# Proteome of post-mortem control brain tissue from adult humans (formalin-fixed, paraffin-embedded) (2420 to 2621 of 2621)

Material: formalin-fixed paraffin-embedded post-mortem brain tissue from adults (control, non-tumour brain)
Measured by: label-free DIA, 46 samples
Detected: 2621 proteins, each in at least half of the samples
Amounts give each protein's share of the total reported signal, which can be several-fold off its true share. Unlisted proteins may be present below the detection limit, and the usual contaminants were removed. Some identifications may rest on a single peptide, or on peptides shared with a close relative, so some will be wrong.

| Rank | Gene | Protein | Amount (ppm) | Seen in |
| --- | --- | --- | --- | --- |
| 2420 | LAMTOR3 | Ragulator complex protein LAMTOR3 | 3.7 | 28/46 |
| 2421 | GLRX5 | Glutaredoxin-related protein 5, mitochondrial | 3.7 | 32/46 |
| 2422 | CNOT1 | CCR4-NOT transcription complex subunit 1 | 3.7 | 34/46 |
| 2423 | CNKSR2 | Connector enhancer of kinase suppressor of ras 2 | 3.7 | 29/46 |
| 2424 | GET4 | Golgi to ER traffic protein 4 homolog | 3.7 | 33/46 |
| 2425 | MRPL4 | Large ribosomal subunit protein uL4m | 3.7 | 32/46 |
| 2426 | TBC1D5 | TBC1 domain family member 5 | 3.7 | 29/46 |
| 2427 | ARF5 | ADP-ribosylation factor 5 | 3.6 | 29/46 |
| 2428 | ASTN2 | Astrotactin-2 | 3.6 | 31/46 |
| 2429 | HS1BP3 | HCLS1-binding protein 3 | 3.6 | 29/46 |
| 2430 | CACNB4 | Voltage-dependent L-type calcium channel subunit beta-4 | 3.6 | 26/46 |
| 2431 | PPIE | Peptidyl-prolyl cis-trans isomerase E | 3.5 | 30/46 |
| 2432 | TMEM205 | Transmembrane protein 205 | 3.5 | 26/46 |
| 2433 | CEP41 | Centrosomal protein of 41 kDa | 3.5 | 36/46 |
| 2434 | NACAD | NAC-alpha domain-containing protein 1 | 3.5 | 28/46 |
| 2435 | MAGED2 | Melanoma-associated antigen D2 | 3.5 | 35/46 |
| 2436 | PODXL | Podocalyxin | 3.5 | 28/46 |
| 2437 | DNAJA2 | DnaJ homolog subfamily A member 2 | 3.5 | 38/46 |
| 2438 | SEH1L | Nucleoporin SEH1 | 3.4 | 30/46 |
| 2439 | FBXL16 | F-box/LRR-repeat protein 16 | 3.4 | 31/46 |
| 2440 | ARFGAP2 | ADP-ribosylation factor GTPase-activating protein 2 | 3.4 | 27/46 |
| 2441 | TOP2B | DNA topoisomerase 2-beta | 3.4 | 38/46 |
| 2442 | PUF60 | Poly(U)-binding-splicing factor PUF60 | 3.4 | 32/46 |
| 2443 | WDR81 | WD repeat-containing protein 81 | 3.4 | 30/46 |
| 2444 | SCYL1 | N-terminal kinase-like protein | 3.3 | 27/46 |
| 2445 | STAM | Signal transducing adapter molecule 1 | 3.3 | 29/46 |
| 2446 | ACTR10 | Actin-related protein 10 | 3.3 | 29/46 |
| 2447 | TXNRD2 | Thioredoxin reductase 2, mitochondrial | 3.3 | 28/46 |
| 2448 | TIMM22 | Mitochondrial import inner membrane translocase subunit Tim22 | 3.3 | 35/46 |
| 2449 | CCNY | Cyclin-Y | 3.3 | 26/46 |
| 2450 | SH3PXD2B | SH3 and PX domain-containing protein 2B | 3.3 | 23/46 |
| 2451 | DENND4B | DENN domain-containing protein 4B | 3.3 | 29/46 |
| 2452 | AHCYL2 | Adenosylhomocysteinase 3 | 3.3 | 36/46 |
| 2453 | MMS19 | MMS19 nucleotide excision repair protein homolog | 3.3 | 25/46 |
| 2454 | EHD4 | EH domain-containing protein 4 | 3.3 | 32/46 |
| 2455 | DMD | Dystrophin | 3.2 | 24/46 |
| 2456 | USE1 | Vesicle transport protein USE1 | 3.2 | 39/46 |
| 2457 | IBA57 | Iron-sulfur cluster assembly factor IBA57, mitochondrial | 3.2 | 26/46 |
| 2458 | FLII | Protein flightless-1 homolog | 3.2 | 35/46 |
| 2459 | SRC | Proto-oncogene tyrosine-protein kinase Src | 3.2 | 26/46 |
| 2460 | SELENOF | Selenoprotein F | 3.2 | 26/46 |
| 2461 | SDC4 | Syndecan-4 | 3.2 | 25/46 |
| 2462 | LPP | Lipoma-preferred partner | 3.1 | 31/46 |
| 2463 | DNAJC7 | DnaJ homolog subfamily C member 7 | 3.1 | 26/46 |
| 2464 | C19orf12 | Protein C19orf12 | 3.1 | 30/46 |
| 2465 | EXOC6B | Exocyst complex component 6B | 3.1 | 37/46 |
| 2466 | THNSL1 | Threonine synthase-like 1 | 3.1 | 31/46 |
| 2467 | NGLY1 | Peptide-N(4)-(N-acetyl-beta-glucosaminyl)asparagine amidase | 3.1 | 29/46 |
| 2468 | TIMM8B | Mitochondrial import inner membrane translocase subunit Tim8 B | 3.1 | 32/46 |
| 2469 | IGSF11 | Immunoglobulin superfamily member 11 | 3.1 | 26/46 |
| 2470 | OSBPL8 | Oxysterol-binding protein-related protein 8 | 3 | 23/46 |
| 2471 | RALGAPA1 | Ral GTPase-activating protein subunit alpha-1 | 3 | 26/46 |
| 2472 | EDC4 | Enhancer of mRNA-decapping protein 4 | 3 | 24/46 |
| 2473 | SMC3 | Structural maintenance of chromosomes protein 3 | 3 | 25/46 |
| 2474 | ARIH1 | E3 ubiquitin-protein ligase ARIH1 | 3 | 35/46 |
| 2475 | POLR1C | DNA-directed RNA polymerases I and III subunit RPAC1 | 3 | 24/46 |
| 2476 | GNS | N-acetylglucosamine-6-sulfatase | 3 | 23/46 |
| 2477 | DCAKD | Dephospho-CoA kinase domain-containing protein | 3 | 36/46 |
| 2478 | MT3 | Metallothionein-3 | 3 | 24/46 |
| 2479 | CAD | Multifunctional protein CAD | 3 | 32/46 |
| 2480 | RAB3GAP1 | Rab3 GTPase-activating protein catalytic subunit | 2.9 | 33/46 |
| 2481 | LSM6 | U6 snRNA-associated Sm-like protein LSm6 | 2.9 | 23/46 |
| 2482 | ATP8A2 | Phospholipid-transporting ATPase IB | 2.9 | 30/46 |
| 2483 | D2HGDH | D-2-hydroxyglutarate dehydrogenase, mitochondrial | 2.9 | 32/46 |
| 2484 | APOB | Apolipoprotein B-100 | 2.9 | 26/46 |
| 2485 | MON2 | Protein MON2 homolog | 2.9 | 35/46 |
| 2486 | PTK2 | Focal adhesion kinase 1 | 2.9 | 32/46 |
| 2487 | F8A1 | 40-kDa huntingtin-associated protein | 2.9 | 26/46 |
| 2488 | MROH1 | Maestro heat-like repeat-containing protein family member 1 | 2.9 | 34/46 |
| 2489 | NPC2 | NPC intracellular cholesterol transporter 2 | 2.8 | 30/46 |
| 2490 | GAS2L1 | GAS2-like protein 1 | 2.8 | 27/46 |
| 2491 | BABAM2 | BRISC and BRCA1-A complex member 2 | 2.8 | 23/46 |
| 2492 | CERS1 | Ceramide synthase 1 | 2.8 | 23/46 |
| 2493 | EXOC2 | Exocyst complex component 2 | 2.8 | 27/46 |
| 2494 | DARS2 | Aspartate--tRNA ligase, mitochondrial | 2.8 | 36/46 |
| 2495 | ISLR | Immunoglobulin superfamily containing leucine-rich repeat protein | 2.8 | 23/46 |
| 2496 | SNX15 | Sorting nexin-15 | 2.8 | 24/46 |
| 2497 | CLPTM1 | Putative lipid scramblase CLPTM1 | 2.7 | 31/46 |
| 2498 | ARL15 | ADP-ribosylation factor-like protein 15 | 2.7 | 28/46 |
| 2499 | WDR17 | WD repeat-containing protein 17 | 2.7 | 32/46 |
| 2500 | RPL17 | Large ribosomal subunit protein uL22 | 2.7 | 27/46 |
| 2501 | PLAA | Phospholipase A-2-activating protein | 2.7 | 39/46 |
| 2502 | EML3 | Echinoderm microtubule-associated protein-like 3 | 2.7 | 33/46 |
| 2503 | CHCHD7 | Coiled-coil-helix-coiled-coil-helix domain-containing protein 7 | 2.7 | 28/46 |
| 2504 | BRI3BP | BRI3-binding protein | 2.7 | 34/46 |
| 2505 | RPS23 | Small ribosomal subunit protein uS12 | 2.7 | 30/46 |
| 2506 | RAPGEF4 | Rap guanine nucleotide exchange factor 4 | 2.7 | 29/46 |
| 2507 | DEPTOR | DEP domain-containing mTOR-interacting protein | 2.7 | 29/46 |
| 2508 | CHTOP | Chromatin target of PRMT1 protein | 2.7 | 23/46 |
| 2509 | PMPCA | Mitochondrial-processing peptidase subunit alpha | 2.7 | 34/46 |
| 2510 | SORCS2 | VPS10 domain-containing receptor SorCS2 | 2.6 | 33/46 |
| 2511 | XPO1 | Exportin-1 | 2.6 | 23/46 |
| 2512 | PRPF8 | Pre-mRNA-processing-splicing factor 8 | 2.6 | 36/46 |
| 2513 | AP3D1 | AP-3 complex subunit delta-1 | 2.6 | 30/46 |
| 2514 | SNRNP40 | U5 small nuclear ribonucleoprotein 40 kDa protein | 2.5 | 30/46 |
| 2515 | GLCCI1 | Glucocorticoid-induced transcript 1 protein | 2.5 | 27/46 |
| 2516 | CYB5A | Cytochrome b5 | 2.5 | 24/46 |
| 2517 | L2HGDH | L-2-hydroxyglutarate dehydrogenase, mitochondrial | 2.5 | 31/46 |
| 2518 | WWP2 | NEDD4-like E3 ubiquitin-protein ligase WWP2 | 2.5 | 39/46 |
| 2519 | MYMX | Protein myomixer | 2.5 | 26/46 |
| 2520 | PSIP1 | PC4 and SFRS1-interacting protein | 2.5 | 25/46 |
| 2521 | HTT | Huntingtin | 2.4 | 26/46 |
| 2522 | LAMTOR1 | Ragulator complex protein LAMTOR1 | 2.4 | 24/46 |
| 2523 | ADAR | Double-stranded RNA-specific adenosine deaminase | 2.4 | 23/46 |
| 2524 | AP3B1 | AP-3 complex subunit beta-1 | 2.4 | 29/46 |
| 2525 | ERC2 | ERC protein 2 | 2.3 | 24/46 |
| 2526 | CBS | Cystathionine beta-synthase | 2.3 | 24/46 |
| 2527 | REPS2 | RalBP1-associated Eps domain-containing protein 2 | 2.3 | 26/46 |
| 2528 | PIK3CB | Phosphatidylinositol 4,5-bisphosphate 3-kinase catalytic subunit beta isoform | 2.3 | 32/46 |
| 2529 | GGA3 | ADP-ribosylation factor-binding protein GGA3 | 2.3 | 28/46 |
| 2530 | GGT5 | Glutathione hydrolase 5 proenzyme | 2.3 | 24/46 |
| 2531 | KCNA1 | Potassium voltage-gated channel subfamily A member 1 | 2.3 | 29/46 |
| 2532 | KPNA1 | Importin subunit alpha-5 | 2.2 | 24/46 |
| 2533 | MAP2K6 | Dual specificity mitogen-activated protein kinase kinase 6 | 2.2 | 26/46 |
| 2534 | MRPL18 | Large ribosomal subunit protein uL18m | 2.2 | 24/46 |
| 2535 | GIMAP4 | GTPase IMAP family member 4 | 2.2 | 29/46 |
| 2536 | CDC42BPB | Serine/threonine-protein kinase MRCK beta | 2.2 | 25/46 |
| 2537 | CACNG8 | Voltage-dependent calcium channel gamma-8 subunit | 2.2 | 23/46 |
| 2538 | STIM1 | Stromal interaction molecule 1 | 2.2 | 27/46 |
| 2539 | BZW2 | eIF5-mimic protein 1 | 2.2 | 28/46 |
| 2540 | MBLAC1 | Metallo-beta-lactamase domain-containing protein 1 | 2.1 | 25/46 |
| 2541 | NWD2 | NACHT and WD repeat domain-containing protein 2 | 2.1 | 23/46 |
| 2542 | FAM171B | Protein FAM171B | 2.1 | 29/46 |
| 2543 | TCERG1 | Transcription elongation regulator 1 | 2.1 | 23/46 |
| 2544 | RPS6KA3 | Ribosomal protein S6 kinase alpha-3 | 2.1 | 31/46 |
| 2545 | ZDHHC5 | Palmitoyltransferase ZDHHC5 | 2.1 | 29/46 |
| 2546 | STAC2 | SH3 and cysteine-rich domain-containing protein 2 | 2 | 34/46 |
| 2547 | PPP6C | Serine/threonine-protein phosphatase 6 catalytic subunit | 2 | 29/46 |
| 2548 | LMO7 | LIM domain only protein 7 | 2 | 23/46 |
| 2549 | DOCK3 | Dedicator of cytokinesis protein 3 | 2 | 32/46 |
| 2550 | TPBG | Trophoblast glycoprotein | 2 | 27/46 |
| 2551 | PTGR2 | Prostaglandin reductase 2 | 2 | 24/46 |
| 2552 | LSM12 | Protein LSM12 | 2 | 24/46 |
| 2553 | ITGA5 | Integrin alpha-5 | 1.9 | 23/46 |
| 2554 | PHLPP1 | PH domain leucine-rich repeat-containing protein phosphatase 1 | 1.9 | 25/46 |
| 2555 | SMPD1 | Sphingomyelin phosphodiesterase | 1.9 | 25/46 |
| 2556 | RANBP2 | E3 SUMO-protein ligase RanBP2 | 1.9 | 30/46 |
| 2557 | TRIO | Triple functional domain protein | 1.8 | 29/46 |
| 2558 | SPAG9 | C-Jun-amino-terminal kinase-interacting protein 4 | 1.8 | 29/46 |
| 2559 | RP2 | Protein XRP2 | 1.8 | 31/46 |
| 2560 | OSBPL10 | Oxysterol-binding protein-related protein 10 | 1.8 | 36/46 |
| 2561 | TOMM22 | Mitochondrial import receptor subunit TOM22 homolog | 1.8 | 23/46 |
| 2562 | COPRS | Coordinator of PRMT5 and differentiation stimulator | 1.8 | 25/46 |
| 2563 | CDH6 | Cadherin-6 | 1.8 | 33/46 |
| 2564 | MICALL1 | MICAL-like protein 1 | 1.8 | 24/46 |
| 2565 | GPCPD1 | Glycerophosphocholine phosphodiesterase GPCPD1 | 1.8 | 28/46 |
| 2566 | WDFY1 | WD repeat and FYVE domain-containing protein 1 | 1.8 | 25/46 |
| 2567 | CHN1 | N-chimaerin | 1.8 | 24/46 |
| 2568 | DAGLA | Diacylglycerol lipase-alpha | 1.7 | 23/46 |
| 2569 | TMEM9 | Proton-transporting V-type ATPase complex assembly regulator TMEM9 | 1.7 | 27/46 |
| 2570 | STRN4 | Striatin-4 | 1.7 | 25/46 |
| 2571 | EPS15 | Epidermal growth factor receptor substrate 15 | 1.7 | 28/46 |
| 2572 | DDX3X | ATP-dependent RNA helicase DDX3X | 1.7 | 35/46 |
| 2573 | VWA8 | von Willebrand factor A domain-containing protein 8 | 1.7 | 30/46 |
| 2574 | OXSR1 | Serine/threonine-protein kinase OSR1 | 1.7 | 39/46 |
| 2575 | CPOX | Oxygen-dependent coproporphyrinogen-III oxidase, mitochondrial | 1.7 | 30/46 |
| 2576 | UAP1L1 | UDP-N-acetylhexosamine pyrophosphorylase-like protein 1 | 1.7 | 23/46 |
| 2577 | RASA1 | Ras GTPase-activating protein 1 | 1.6 | 24/46 |
| 2578 | TTC38 | Tetratricopeptide repeat protein 38 | 1.6 | 23/46 |
| 2579 | DRG1 | Developmentally-regulated GTP-binding protein 1 | 1.6 | 27/46 |
| 2580 | FAM98A | Protein FAM98A | 1.6 | 32/46 |
| 2581 | EXOG | Nuclease EXOG, mitochondrial | 1.6 | 26/46 |
| 2582 | RASAL2 | Ras GTPase-activating protein nGAP | 1.6 | 30/46 |
| 2583 | WDR48 | WD repeat-containing protein 48 | 1.6 | 23/46 |
| 2584 | BCL2L2 | Bcl-2-like protein 2 | 1.5 | 23/46 |
| 2585 | CIB1 | Calcium and integrin-binding protein 1 | 1.5 | 24/46 |
| 2586 | INPP5A | Inositol polyphosphate-5-phosphatase A | 1.5 | 23/46 |
| 2587 | COMMD9 | COMM domain-containing protein 9 | 1.5 | 32/46 |
| 2588 | DPM1 | Dolichol-phosphate mannosyltransferase subunit 1 | 1.5 | 23/46 |
| 2589 | ARSA | Arylsulfatase A | 1.5 | 29/46 |
| 2590 | PIN4 | Peptidyl-prolyl cis-trans isomerase NIMA-interacting 4 | 1.5 | 27/46 |
| 2591 | SLC41A3 | Solute carrier family 41 member 3 | 1.4 | 27/46 |
| 2592 | GBA1 | Lysosomal acid glucosylceramidase | 1.4 | 23/46 |
| 2593 | GADD45GIP1 | Large ribosomal subunit protein mL64 | 1.4 | 29/46 |
| 2594 | SLC16A7 | Monocarboxylate transporter 2 | 1.3 | 28/46 |
| 2595 | ARHGAP21 | Rho GTPase-activating protein 21 | 1.2 | 25/46 |
| 2596 | SLC6A1 | Sodium- and chloride-dependent GABA transporter 1 | 1.2 | 23/46 |
| 2597 | SHISA7 | Protein shisa-7 | 1.2 | 24/46 |
| 2598 | SLC8A1 | Sodium/calcium exchanger 1 | 1.2 | 25/46 |
| 2599 | EFR3B | Protein EFR3 homolog B | 1.2 | 24/46 |
| 2600 | BORCS5 | BLOC-1-related complex subunit 5 | 1.2 | 27/46 |
| 2601 | EPHB6 | Ephrin type-B receptor 6 | 1.1 | 27/46 |
| 2602 | PDLIM7 | PDZ and LIM domain protein 7 | 1.1 | 24/46 |
| 2603 | ANKRD34A | Ankyrin repeat domain-containing protein 34A | 1.1 | 25/46 |
| 2604 | TMEM106B | Transmembrane protein 106B | 1.1 | 29/46 |
| 2605 | HSPA13 | Heat shock 70 kDa protein 13 | 1 | 26/46 |
| 2606 | ATG5 | Autophagy protein 5 | 0.99 | 24/46 |
| 2607 | KIF5A | Kinesin heavy chain isoform 5A | 0.93 | 23/46 |
| 2608 | JAK1 | Tyrosine-protein kinase JAK1 | 0.85 | 24/46 |
| 2609 | WDR91 | WD repeat-containing protein 91 | 0.8 | 25/46 |
| 2610 | TECPR2 | Tectonin beta-propeller repeat-containing protein 2 | 0.74 | 23/46 |
| 2611 | RAB8A | Ras-related protein Rab-8A | 0.73 | 31/46 |
| 2612 | SCFD1 | Sec1 family domain-containing protein 1 | 0.72 | 23/46 |
| 2613 | PSRC1 | Proline/serine-rich coiled-coil protein 1 | 0.71 | 24/46 |
| 2614 | EPHB2 | Ephrin type-B receptor 2 | 0.71 | 29/46 |
| 2615 | SLC9A6 | Sodium/hydrogen exchanger 6 | 0.68 | 23/46 |
| 2616 | VPS26C | Vacuolar protein sorting-associated protein 26C | 0.67 | 28/46 |
| 2617 | C2CD5 | C2 domain-containing protein 5 | 0.56 | 26/46 |
| 2618 | WDR59 | GATOR2 complex protein WDR59 | 0.55 | 25/46 |
| 2619 | DCK | Deoxycytidine kinase | 0.46 | 28/46 |
| 2620 | GOLGA2 | Golgin subfamily A member 2 | 0.42 | 24/46 |
| 2621 | PELO | Protein pelota homolog | 0.2 | 25/46 |